## Bacillus subtilis yukE – Protein YukE

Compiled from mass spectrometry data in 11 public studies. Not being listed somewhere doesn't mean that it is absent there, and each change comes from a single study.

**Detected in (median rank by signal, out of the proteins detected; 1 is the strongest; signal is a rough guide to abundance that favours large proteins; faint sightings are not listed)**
pellicle biofilm; rank 140 of 2500 (1 study)
cultured cells; rank 240 of 1600 (8 studies, middle half 130 to 360)
spores; rank 890 of 1300 (1 study)

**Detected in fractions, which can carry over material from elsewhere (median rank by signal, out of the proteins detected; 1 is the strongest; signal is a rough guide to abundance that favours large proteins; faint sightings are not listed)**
cultured cells, soluble fraction; rank 220 of 1700 (1 study)
cultured cells, cytosol; rank 300 of 1100 (1 study)

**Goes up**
Bacillus subtilis PY79 cells with clean deletion of rsbRA-rsbS and all other stressosome components | 3% ethanol (60 min) vs untreated, in stressosome deletion strain | 2-fold (n=3)

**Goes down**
pellicle biofilm of Bacillus subtilis NCIB 3610 | 20 h vs 8 h of biofilm growth | 3-fold (n=3)
pellicle biofilm of Bacillus subtilis NCIB 3610 | 32 h vs 8 h of biofilm growth | 2.8-fold (n=3)